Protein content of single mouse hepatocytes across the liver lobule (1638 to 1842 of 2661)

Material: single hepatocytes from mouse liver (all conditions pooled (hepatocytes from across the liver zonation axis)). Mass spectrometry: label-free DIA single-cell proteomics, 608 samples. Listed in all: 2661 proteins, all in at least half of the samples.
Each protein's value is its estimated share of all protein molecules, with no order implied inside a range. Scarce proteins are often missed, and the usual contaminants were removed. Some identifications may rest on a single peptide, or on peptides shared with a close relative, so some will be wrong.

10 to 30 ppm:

| gene name | description |
| --- | --- |
| Abcb1a | ATP-dependent translocase ABCB1 |
| Abcb6 | ATP-binding cassette sub-family B member 6 |
| Abhd11 | sn-1-specific diacylglycerol lipase ABHD11 |
| Abhd16a | Phosphatidylserine lipase ABHD16A |
| Abhd3 | Phospholipase ABHD3 |
| Abhd6 | Monoacylglycerol lipase ABHD6 |
| Actl6a | Actin-like protein 6A |
| Acy1 | Aminoacylase-1 |
| Acy3 | N-acyl-aromatic-L-amino acid amidohydrolase (carboxylate-forming) |
| Ahsg | Alpha-2-HS-glycoprotein |
| Aimp1 | Aminoacyl tRNA synthase complex-interacting multifunctional protein 1 |
| Akr1e2 | 1,5-anhydro-D-fructose reductase |
| Aldh16a1 | Aldehyde dehydrogenase family 16 member A1 |
| Anpep | Aminopeptidase N |
| Apoa5 | Apolipoprotein A-V |
| Apoc3 | Apolipoprotein C-III |
| Arfgap2 | ADP-ribosylation factor GTPase-activating protein 2 |
| Atf1 | Cyclic AMP-dependent transcription factor ATF-1 |
| Atp5mc2 | ATP synthase F(0) complex subunit C2, mitochondrial |
| Atp6v0a1 | V-type proton ATPase 116 kDa subunit a 1 |
| Atp6v1h | V-type proton ATPase subunit H |
| Azgp1 | Zinc-alpha-2-glycoprotein |
| B4galnt1 | Beta-1,4 N-acetylgalactosaminyltransferase 1 |
| Bub3 | Mitotic checkpoint protein BUB3 |
| C2cd2l | Phospholipid transfer protein C2CD2L |
| C9 | Complement component C9 |
| Cap1 | Adenylyl cyclase-associated protein 1 |
| Ccdc127 | Coiled-coil domain-containing protein 127 |
| Cct2 | T-complex protein 1 subunit beta |
| Cdc5l | Cell division cycle 5-like protein |
| Cdv3 | Protein CDV3 |
| Ceacam1 | Cell adhesion molecule CEACAM1 |
| Cfl2 | Cofilin-2 |
| Chd5 | Chromodomain-helicase-DNA-binding protein 5 |
| Chmp1a | Charged multivesicular body protein 1a |
| Chmp2a | Charged multivesicular body protein 2a |
| Chmp4b | Charged multivesicular body protein 4b |
| Cndp2 | Cytosolic non-specific dipeptidase |
| Cnn3 | Calponin-3 |
| Col1a1 | Collagen alpha-1(I) chain |
| Cpsf6 | Cleavage and polyadenylation specificity factor subunit 6 |
| Cyb5d2 | Neuferricin |
| Dcaf11 | DDB1- and CUL4-associated factor 11 |
| Ddx1 | ATP-dependent RNA helicase DDX1 |
| Dlg1 | Disks large homolog 1 |
| Dsg2 | Desmoglein-2 |
| Edf1 | Endothelial differentiation-related factor 1 |
| Eef1e1 | Eukaryotic translation elongation factor 1 epsilon-1 |
| Eef2 | Elongation factor 2 |
| Eefsec | Selenocysteine-specific elongation factor |
| Eif1ax | Eukaryotic translation initiation factor 1A, X-chromosomal |
| Eif3i | Eukaryotic translation initiation factor 3 subunit I |
| Eif5 | Eukaryotic translation initiation factor 5 |
| Eny2 | Transcription and mRNA export factor ENY2 |
| Eps15l1 | Epidermal growth factor receptor substrate 15-like 1 |
| Ero1b | ERO1-like protein beta |
| Etf1 | Eukaryotic peptide chain release factor subunit 1 |
| FAM120A | Constitutive coactivator of PPAR-gamma-like protein 1 |
| Farp2 | FERM, ARHGEF and pleckstrin domain-containing protein 2 |
| Flot1 | Flotillin-1 |
| Fmo4 | Dimethylaniline monooxygenase [N-oxide-forming] 4 |
| Fundc2 | FUN14 domain-containing protein 2 |
| Fxr1 | RNA-binding protein FXR1 |
| Galk1 | Galactokinase |
| Galm | Galactose mutarotase |
| Gba1 | Lysosomal acid glucosylceramidase |
| Ggact | Gamma-glutamylaminecyclotransferase |
| Glrx5 | Glutaredoxin-related protein 5, mitochondrial |
| Golm1 | Golgi membrane protein 1 |
| Gopc | Golgi-associated PDZ and coiled-coil motif-containing protein |
| Gstt1 | Glutathione S-transferase theta-1 |
| Hal | Histidine ammonia-lyase |
| Hccs | Holocytochrome c-type synthase |
| Hdac2 | Histone deacetylase 2 |
| Hexb | Beta-hexosaminidase subunit beta |
| Hmgn5 | High mobility group nucleosome-binding domain-containing protein 5 |
| Hnf4a | Hepatocyte nuclear factor 4-alpha |
| Hprt1 | Hypoxanthine-guanine phosphoribosyltransferase |
| Hpx | Hemopexin |
| Hrg | Histidine-rich glycoprotein |
| Hspa13 | Heat shock 70 kDa protein 13 |
| Ido2 | Indoleamine 2,3-dioxygenase 2 |
| Ier3ip1 | Immediate early response 3-interacting protein 1 |
| Igkc | Immunoglobulin kappa constant |
| Kcna10 | Potassium voltage-gated channel subfamily A member 10 |
| Khk | Ketohexokinase |
| Larp4 | La-related protein 4 |
| Lars2 | Probable leucine--tRNA ligase, mitochondrial |
| Lcp1 | Plastin-2 |
| Lipt1 | Lipoyl amidotransferase LIPT1, mitochondrial |
| Lsm2 | U6 snRNA-associated Sm-like protein LSm2 |
| Lss | Lanosterol synthase |
| Luc7l2 | Putative RNA-binding protein Luc7-like 2 |
| Lypla2 | Acyl-protein thioesterase 2 |
| M6pr | Cation-dependent mannose-6-phosphate receptor |
| Marchf5 | E3 ubiquitin-protein ligase MARCHF5 |
| Mbnl1 | Muscleblind-like protein 1 |
| Mcur1 | Mitochondrial calcium uniporter regulator 1 |
| Mff | Mitochondrial fission factor |
| Mipep | Mitochondrial intermediate peptidase |
| Mpv17 | Mitochondrial inner membrane protein Mpv17 |
| Mrpl43 | Large ribosomal subunit protein mL43 |
| Mrpl48 | Large ribosomal subunit protein mL48 |
| Mta2 | Metastasis-associated protein MTA2 |
| Mthfd2l | Bifunctional methylenetetrahydrofolate dehydrogenase/cyclohydrolase 2, mitochondrial |
| Mtrfr | Mitochondrial translation release factor in rescue |
| Mtx2 | Metaxin-2 |
| Mvp | Major vault protein |
| Myo1c | Unconventional myosin-Ic |
| Naga | Alpha-N-acetylgalactosaminidase |
| Nars1 | Asparagine--tRNA ligase, cytoplasmic |
| Ncoa5 | Nuclear receptor coactivator 5 |
| Ncstn | Nicastrin |
| Ndufaf7 | Protein arginine methyltransferase NDUFAF7, mitochondrial |
| Ndufv3 | NADH dehydrogenase [ubiquinone] flavoprotein 3, mitochondrial |
| Nfic | Nuclear factor 1 C-type |
| Nlrx1 | NLR family member X1 |
| Nmnat1 | Nicotinamide/nicotinic acid mononucleotide adenylyltransferase 1 |
| Nmnat3 | Nicotinamide/nicotinic acid mononucleotide adenylyltransferase 3 |
| Nmt1 | Glycylpeptide N-tetradecanoyltransferase 1 |
| Nop58 | Nucleolar protein 58 |
| Nqo2 | Ribosyldihydronicotinamide dehydrogenase [quinone] |
| Nt5c3a | Cytosolic 5'-nucleotidase 3A |
| Numb | Protein numb homolog |
| Pdlim1 | PDZ and LIM domain protein 1 |
| Pex1 | Peroxisomal ATPase PEX1 |
| Pex11b | Peroxisomal membrane protein 11B |
| Pex39 | Peroxisomal biogenesis factor 39 |
| Pgap1 | GPI inositol-deacylase |
| Pitpnb | Phosphatidylinositol transfer protein beta isoform |
| Pklr | Pyruvate kinase PKLR |
| Plpp3 | Phospholipid phosphatase 3 |
| Pls3 | Plastin-3 |
| Ppid | Peptidyl-prolyl cis-trans isomerase D |
| Ppif | Peptidyl-prolyl cis-trans isomerase F, mitochondrial |
| Ppp2r1a | Serine/threonine-protein phosphatase 2A 65 kDa regulatory subunit A alpha isoform |
| Prkacb | cAMP-dependent protein kinase catalytic subunit beta |
| Prpf8 | Pre-mRNA-processing-splicing factor 8 |
| Psma2 | Proteasome subunit alpha type-2 |
| Psmc6 | 26S proteasome regulatory subunit 10B |
| Psmd12 | 26S proteasome non-ATPase regulatory subunit 12 |
| Psmd2 | 26S proteasome non-ATPase regulatory subunit 2 |
| Psmd9 | 26S proteasome non-ATPase regulatory subunit 9 |
| Ptcd3 | Small ribosomal subunit protein mS39 |
| Ptma | Prothymosin alpha |
| Puf60 | Poly(U)-binding-splicing factor PUF60 |
| Q91V76 | Ester hydrolase C11orf54 homolog |
| Qprt | Nicotinate-nucleotide pyrophosphorylase [carboxylating] |
| Rab4a | Ras-related protein Rab-4A |
| Rars2 | Probable arginine--tRNA ligase, mitochondrial |
| Rbm39 | RNA-binding protein 39 |
| Retsat | All-trans-retinol 13,14-reductase |
| Rraga | Ras-related GTP-binding protein A |
| Rragc | Ras-related GTP-binding protein C |
| Rtp3 | Receptor-transporting protein 3 |
| S100a1 | Protein S100-A1 |
| Safb | Scaffold attachment factor B1 |
| Safb2 | Scaffold attachment factor B2 |
| Scarb2 | Lysosome membrane protein 2 |
| Scn3b | Sodium channel regulatory subunit beta-3 |
| Sco2 | Protein SCO2 homolog, mitochondrial |
| Sdhaf2 | Succinate dehydrogenase assembly factor 2, mitochondrial |
| Sdr39u1 | Epimerase family protein SDR39U1 |
| Selenoo | Protein adenylyltransferase SelO, mitochondrial |
| Selenot | Thioredoxin reductase-like selenoprotein T |
| Serpina3k | Serine protease inhibitor A3K |
| Serping1 | Plasma protease C1 inhibitor |
| Sh3bgrl | Adapter Sh3bgrl |
| Sh3bp2 | SH3 domain-binding protein 2 |
| Sil1 | Nucleotide exchange factor SIL1 |
| Slc25a32 | Solute carrier family 25 member 32 |
| Slc25a51 | Mitochondrial nicotinamide adenine dinucleotide transporter SLC25A51 |
| Slc29a1 | Equilibrative nucleoside transporter 1 |
| Slc33a1 | Acetyl-coenzyme A transporter 1 |
| Slc35a3 | UDP-N-acetylglucosamine transporter |
| Slc35d1 | Nucleotide sugar transporter SLC35D1 |
| Slc39a14 | Metal cation symporter ZIP14 |
| Sntb2 | Beta-2-syntrophin |
| Spg7 | Mitochondrial inner membrane m-AAA protease component paraplegin |
| Spryd7 | SPRY domain-containing protein 7 |
| Spta1 | Spectrin alpha chain, erythrocytic 1 |
| Srp54 | Signal recognition particle subunit SRP54 |
| Srp68 | Signal recognition particle subunit SRP68 |
| Srsf9 | Serine/arginine-rich splicing factor 9 |
| Ssb | Lupus La protein homolog |
| Stap1 | Signal-transducing adaptor protein 1 |
| Sts | Steryl-sulfatase |
| Stx12 | Syntaxin-12 |
| Stx18 | Syntaxin-18 |
| Sumo1 | Small ubiquitin-related modifier 1 |
| Tapbpl | Tapasin-related protein |
| Timm13 | Mitochondrial import inner membrane translocase subunit Tim13 |
| Tmem177 | Transmembrane protein 177 |
| Tmem33 | Transmembrane protein 33 |
| Tmx3 | Protein disulfide-isomerase TMX3 |
| Tor1aip1 | Torsin-1A-interacting protein 1 |
| Trappc2l | Trafficking protein particle complex subunit 2-like protein |
| Trim28 | Transcription intermediary factor 1-beta |
| Tubb5 | Tubulin beta-5 chain |
| Tysnd1 | Peroxisomal leader peptide-processing protease |
| Uba1 | Ubiquitin-like modifier-activating enzyme 1 |
| Usp10 | Ubiquitin carboxyl-terminal hydrolase 10 |
| Vcl | Vinculin |
| Wbp11 | WW domain-binding protein 11 |
| Znf326 | DBIRD complex subunit ZNF326 |